CELE_Y45F10D.6 (Abnormal cell migration protein 18-like fibronectin type I domain-containing protein), Caenorhabditis elegans

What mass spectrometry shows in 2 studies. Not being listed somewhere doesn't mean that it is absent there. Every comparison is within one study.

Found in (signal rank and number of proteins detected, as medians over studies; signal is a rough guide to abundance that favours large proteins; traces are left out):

  young adult; #3300 of 4900 (1 study)

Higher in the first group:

  whole L1 larvae of Caenorhabditis elegans (wild type N2); UV-B (60 mJ/cm2, 6 h) vs mock treatment: 14× (n=5)
  whole L1 larvae of Caenorhabditis elegans lin-52(n771) mutants; UV-B (60 mJ/cm2, 6 h) vs mock treatment: 8.2× (n=5)